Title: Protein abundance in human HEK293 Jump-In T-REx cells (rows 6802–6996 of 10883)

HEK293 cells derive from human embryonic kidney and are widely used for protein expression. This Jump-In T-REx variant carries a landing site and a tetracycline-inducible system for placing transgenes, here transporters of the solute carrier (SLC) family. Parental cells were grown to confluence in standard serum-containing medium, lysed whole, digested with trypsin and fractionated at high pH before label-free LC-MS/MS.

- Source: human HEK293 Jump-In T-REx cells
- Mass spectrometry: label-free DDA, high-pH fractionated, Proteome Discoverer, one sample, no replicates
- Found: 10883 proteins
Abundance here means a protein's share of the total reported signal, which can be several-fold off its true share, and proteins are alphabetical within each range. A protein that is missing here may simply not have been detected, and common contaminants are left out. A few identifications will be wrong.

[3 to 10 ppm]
- Alpha/beta hydrolase domain-containing protein 17B (ABHD17B) [Q5VST6]
- Isobutyryl-CoA dehydrogenase, mitochondrial (ACAD8) [Q9UKU7]
- Peroxisomal acyl-coenzyme A oxidase 3 (ACOX3) [O15254]
- Long-chain-fatty-acid--CoA ligase 5 (ACSL5) [Q9ULC5]
- LIM domain-containing protein ajuba (AJUBA) [Q96IF1]
- Mitochondrial 10-formyltetrahydrofolate dehydrogenase (ALDH1L2) [Q3SY69]
- Angiomotin-like protein 2 (AMOTL2) [Q9Y2J4]
- Amphiphysin (AMPH) [P49418]
- Ankyrin repeat and SAM domain-containing protein 6 (ANKS6) [Q68DC2]
- DNA-(apurinic or apyrimidinic site) endonuclease 2 (APEX2) [Q9UBZ4]
- Androgen receptor (AR) [P10275]
- Sarcoplasmic/endoplasmic reticulum calcium ATPase regulator ARLN (ARLN) [Q8WVX3]
- ASNSD1 upstream open reading frame protein (ASDURF) [L0R819]
- Cyclic AMP-dependent transcription factor ATF-6 beta (ATF6B) [Q99941]
- Probable phospholipid-transporting ATPase IIB (ATP9B) [O43861]
- Beta-secretase 2 (BACE2) [Q9Y5Z0]
- Protein bicaudal D homolog 1 (BICD1) [Q96G01]
- Biorientation of chromosomes in cell division protein 1 (BOD1) [Q96IK1]
- BTB/POZ domain-containing protein 7 (BTBD7) [Q9P203]
- Uncharacterized protein C2orf72 (C2orf72) [A6NCS6]
- Calretinin (CALB2) [P22676]
- Calmodulin-lysine N-methyltransferase (CAMKMT) [Q7Z624]
- Caspase-1 (CASP1) [P29466]
- Cilia- and flagella-associated protein 410 (CFAP410) [O43822]
- Cytoskeleton-associated protein 2-like (CKAP2L) [Q8IYA6]
- Calsyntenin-1 (CLSTN1) [O94985]
- Citramalyl-CoA lyase, mitochondrial (CLYBL) [Q8N0X4]
- CTD nuclear envelope phosphatase 1 (CTDNEP1) [O95476]
- DDB1- and CUL4-associated factor 15 (DCAF15) [Q66K64]
- Doublecortin domain-containing protein 2 (DCDC2) [Q9UHG0]
- DCN1-like protein 4 (DCUN1D4) [Q92564]
- Probable ATP-dependent RNA helicase DDX60 (DDX60) [Q8IY21]
- Divergent protein kinase domain 1B (DIPK1B) [Q5VUD6]
- Distal membrane-arm assembly complex protein 2 (DMAC2) [Q9NW81]
- DnaJ homolog subfamily C member 12 (DNAJC12) [Q9UKB3]
- Decapping and exoribonuclease protein (DXO) [O77932]
- Ectodysplasin-A receptor-associated adapter protein (EDARADD) [Q8WWZ3]
- EH domain-binding protein 1-like protein 1 (EHBP1L1) [Q8N3D4]
- Endosome/lysosome-associated apoptosis and autophagy regulator 1 (ELAPOR1) [Q6UXG2]
- Beta-enolase (ENO3) [P13929]
- ETS translocation variant 3 (ETV3) [P41162]
- Protein EURL homolog (EURL) [Q9NYK6]
- Protein FAM117B (FAM117B) [Q6P1L5]
- Protein FAM234B (FAM234B) [A2RU67]
- Fanconi anemia group G protein (FANCG) [O15287]
- Filamin-binding LIM protein 1 (FBLIM1) [Q8WUP2]
- Fibrosin-1-like protein (FBRSL1) [Q9HCM7]
- F-box/LRR-repeat protein 20 (FBXL20) [Q96IG2]
- F-box/LRR-repeat protein 6 (FBXL6) [Q8N531]
- FHF complex subunit HOOK-interacting protein 2B (FHIP2B) [Q86V87]
- FIGNL1-interacting regulator of recombination and mitosis (FIRRM) [Q9NSG2]
- Flt3-interacting zinc finger protein 1 (FIZ1) [Q96SL8]
- Protein FMC1 homolog (FMC1) [Q96HJ9]
- Forkhead box protein P4 (FOXP4) [Q8IVH2]
- Fucose-1-phosphate guanylyltransferase (FPGT) [O14772]
- FERM domain-containing protein 8 (FRMD8) [Q9BZ67]
- Polypeptide N-acetylgalactosaminyltransferase 11 (GALNT11) [Q8NCW6]
- GRB2-associated and regulator of MAPK protein 1 (GAREM1) [Q9H706]
- GATA zinc finger domain-containing protein 1 (GATAD1) [Q8WUU5]
- Guanine nucleotide-binding protein G(I)/G(S)/G(O) subunit gamma-4 (GNG4) [P50150]
- N-acetylglucosamine-1-phosphotransferase subunits alpha/beta (GNPTAB) [Q3T906]
- Vesicle transport protein GOT1B (GOLT1B) [Q9Y3E0]
- Growth factor receptor-bound protein 7 (GRB7) [Q14451]
- Histone H1.1 (H1-1) [Q02539]
- Very-long-chain (3R)-3-hydroxyacyl-CoA dehydratase 2 (HACD2) [Q6Y1H2]
- Histone deacetylase 5 (HDAC5) [Q9UQL6]
- Hypermethylated in cancer 2 protein (HIC2) [Q96JB3]
- HLA class II histocompatibility antigen, DQ beta 1 chain (HLA-DQB1) [P01920]
- Hemicentin-1 (HMCN1) [Q96RW7]
- Hormonally up-regulated neu tumor-associated kinase (HUNK) [P57058]
- Interferon-induced 35 kDa protein (IFI35) [P80217]
- Interferon gamma receptor 1 (IFNGR1) [P15260]
- Intraflagellar transport protein 22 homolog (IFT22) [Q9H7X7]
- Pro-interleukin-16 (IL16) [Q14005]
- INO80 complex subunit E (INO80E) [Q8NBZ0]
- Histone acetyltransferase KAT5 (KAT5) [Q92993]
- Kelch repeat and BTB domain-containing protein 7 (KBTBD7) [Q8WVZ9]
- Potassium voltage-gated channel subfamily B member 1 (KCNB1) [Q14721]
- BTB/POZ domain-containing protein KCTD18 (KCTD18) [Q6PI47]
- G-protein coupled receptor-associated protein LMBRD2 (LMBRD2) [Q68DH5]
- Lysyl oxidase homolog 3 (LOXL3) [P58215]
- Lysophospholipid acyltransferase 5 (LPCAT3) [Q6P1A2]
- Low-density lipoprotein receptor-related protein 8 (LRP8) [Q14114]
- Leucine-rich repeat serine/threonine-protein kinase 1 (LRRK1) [Q38SD2]
- LysM and putative peptidoglycan-binding domain-containing protein 2 (LYSMD2) [Q8IV50]
- Macrophage immunometabolism regulator (MACIR) [Q96GV9]
- Mitotic spindle assembly checkpoint protein MAD2B (MAD2L2) [Q9UI95]
- Target of rapamycin complex 2 subunit MAPKAP1 (MAPKAP1) [Q9BPZ7]
- E3 ubiquitin-protein ligase MARCHF6 (MARCHF6) [O60337]
- Microtubule-associated serine/threonine-protein kinase 3 (MAST3) [O60307]
- Membrane-bound glycerophospholipid O-acyltransferase 2 (MBOAT2) [Q6ZWT7]
- Methylmalonyl-CoA epimerase, mitochondrial (MCEE) [Q96PE7]
- Mediator of RNA polymerase II transcription subunit 25 (MED25) [Q71SY5]
- Mediator of RNA polymerase II transcription subunit 28 (MED28) [Q9H204]
- Tectonic-like complex member MKS1 (MKS1) [Q9NXB0]
- Cobalamin trafficking protein CblD (MMADHC) [Q9H3L0]
- MOB kinase activator 2 (MOB2) [Q70IA6]
- Molybdenum cofactor biosynthesis protein 1 (MOCS1) [Q9NZB8]
- Mitochondrial inner membrane protein Mpv17 (MPV17) [P39210]
- Mpv17-like protein 2 (MPV17L2) [Q567V2]
- Large ribosomal subunit protein mL55 (MRPL55) [Q7Z7F7]
- Homeobox protein MSX-2 (MSX2) [P35548]
- Methionyl-tRNA formyltransferase, mitochondrial (MTFMT) [Q96DP5]
- Mitochondrial fission regulator 1 (MTFR1) [Q15390]
- Myogenesis-regulating glycosidase (MYORG) [Q6NSJ0]
- Mitotic-spindle organizing protein 2B (MZT2B) [Q6NZ67]
- Probable N-acetyltransferase 14 (NAT14) [Q8WUY8]
- NADH dehydrogenase (ubiquinone) complex I, assembly factor 6 (NDUFAF6) [Q330K2]
- Serine/threonine-protein kinase Nek3 (NEK3) [P51956]
- Nuclear factor of activated T-cells, cytoplasmic 3 (NFATC3) [Q12968]
- Nuclear transcription factor Y subunit beta (NFYB) [P25208]
- Homeobox protein Nkx-2.4 (NKX2-4) [Q9H2Z4]
- Pre-B-cell leukemia transcription factor 1 (PBX1) [P40424]
- Protocadherin-18 (PCDH18) [Q9HCL0]
- Polycomb group RING finger protein 5 (PCGF5) [Q86SE9]
- PHD finger protein 1 (PHF1) [O43189]
- GPI alpha-1,4-mannosyltransferase I, stabilizing subunit (PIGX) [Q8TBF5]
- Phosphatidylinositol 4,5-bisphosphate 3-kinase catalytic subunit beta isoform (PIK3CB) [P42338]
- Pleckstrin homology domain-containing family H member 3 (PLEKHH3) [Q7Z736]
- Plexin-A3 (PLXNA3) [P51805]
- Paraneoplastic antigen Ma1 (PNMA1) [Q8ND90]
- Podocalyxin-like protein 2 (PODXL2) [Q9NZ53]
- DNA polymerase kappa (POLK) [Q9UBT6]
- DNA-directed RNA polymerase III subunit RPC7 (POLR3G) [O15318]
- Liprin-alpha-3 (PPFIA3) [O75145]
- Serine/threonine-protein phosphatase 2A catalytic subunit beta isoform (PPP2CB) [P62714]
- cAMP-dependent protein kinase catalytic subunit beta (PRKACB) [P22694]
- Protein kinase C beta type (PRKCB) [P05771]
- Receptor-type tyrosine-protein phosphatase mu (PTPRM) [P28827]
- tRNA pseudouridine synthase-like 1 (PUSL1) [Q8N0Z8]
- Ras-related protein Rab-7L1 (RAB29) [O14966]
- Ras association domain-containing protein 5 (RASSF5) [Q8WWW0]
- Retinoblastoma-like protein 1 (RBL1) [P28749]
- RING finger and CHY zinc finger domain-containing protein 1 (RCHY1) [Q96PM5]
- Retinol dehydrogenase 10 (RDH10) [Q8IZV5]
- RalBP1-associated Eps domain-containing protein 2 (REPS2) [Q8NFH8]
- Rhomboid-related protein 4 (RHBDD1) [Q8TEB9]
- Guanine nucleotide exchange factor subunit RIC1 (RIC1) [Q4ADV7]
- Ras and Rab interactor 2 (RIN2) [Q8WYP3]
- RecQ-mediated genome instability protein 1 (RMI1) [Q9H9A7]
- E3 ubiquitin-protein ligase RNF5 (RNF5) [Q99942]
- RING-box protein 2 (RNF7) [Q9UBF6]
- Protein fantom (RPGRIP1L) [Q68CZ1]
- Rhotekin-2 (RTKN2) [Q8IZC4]
- Reticulon-4 receptor (RTN4R) [Q9BZR6]
- RWD domain-containing protein 1 (RWDD1) [Q9H446]
- Protein sidekick-1 (SDK1) [Q7Z5N4]
- Selenoprotein F (SELENOF) [O60613]
- Sentrin-specific protease 2 (SENP2) [Q9HC62]
- Plasma protease C1 inhibitor (SERPING1) [P05155]
- Sestrin-1 (SESN1) [Q9Y6P5]
- Epsilon-sarcoglycan (SGCE) [O43556]
- UDP-galactose translocator (SLC35A2) [P78381]
- Neutral amino acid transporter 9 (SLC38A9) [Q8NBW4]
- Zinc transporter ZIP11 (SLC39A11) [Q8N1S5]
- Zinc transporter ZIP6 (SLC39A6) [Q13433]
- Solute carrier family 41 member 3 (SLC41A3) [Q96GZ6]
- Cyclic GMP-AMP phosphodiesterase SMPDL3A (SMPDL3A) [Q92484]
- snRNA-activating protein complex subunit 2 (SNAPC2) [Q13487]
- Sorting nexin-8 (SNX8) [Q9Y5X2]
- Sp110 nuclear body protein (SP110) [Q9HB58]
- Spindle and centriole-associated protein 1 (SPICE1) [Q8N0Z3]
- Kunitz-type protease inhibitor 2 (SPINT2) [O43291]
- Protein spinster homolog 1 (SPNS1) [Q9H2V7]
- STARD3 N-terminal-like protein (STARD3NL) [O95772]
- SUN domain-containing ossification factor (SUCO) [Q9UBS9]
- TATA box-binding protein-associated factor RNA polymerase I subunit C (TAF1C) [Q15572]
- 3'-5' RNA nuclease TATDN2 (TATDN2) [Q93075]
- AP-4 complex accessory subunit Tepsin (TEPSIN) [Q96N21]
- Peroxynitrite isomerase THAP4 (THAP4) [Q8WY91]
- Metalloproteinase inhibitor 2 (TIMP2) [P16035]
- Transmembrane 7 superfamily member 3 (TM7SF3) [Q9NS93]
- Complex I assembly factor TMEM126B, mitochondrial (TMEM126B) [Q8IUX1]
- Membralin (TMEM259) [Q4ZIN3]
- Sigma intracellular receptor 2 (TMEM97) [Q5BJF2]
- Transmembrane protein 9B (TMEM9B) [Q9NQ34]
- Tenascin (TNC) [P24821]
- Tumor necrosis factor receptor superfamily member 1A (TNFRSF1A) [P19438]
- Trinucleotide repeat-containing gene 6C protein (TNRC6C) [Q9HCJ0]
- Tumor protein p73 (TP73) [O15350]
- Protein-tyrosine sulfotransferase 1 (TPST1) [O60507]
- Protein tweety homolog 3 (TTYH3) [Q9C0H2]
- Tubulin alpha chain-like 3 (TUBAL3) [A6NHL2]
- UBX domain-containing protein 2B (UBXN2B) [Q14CS0]
- Ubiquitin-fold modifier 1 (UFM1) [P61960]
- WW domain-containing oxidoreductase (WWOX) [Q9NZC7]
- Zinc finger BED domain-containing protein 5 (ZBED5) [Q49AG3]
- Zinc finger CCCH-type antiviral protein 1-like (ZC3HAV1L) [Q96H79]
- Zinc finger protein 121 (ZNF121) [P58317]
- Zinc finger protein 142 (ZNF142) [P52746]
- Zinc finger protein 544 (ZNF544) [Q6NX49]
- Zinc finger protein 580 (ZNF580) [Q9UK33]
- Zinc finger protein 618 (ZNF618) [Q5T7W0]
- Zinc finger protein 689 (ZNF689) [Q96CS4]
- Zinc finger protein 8 (ZNF8) [P17098]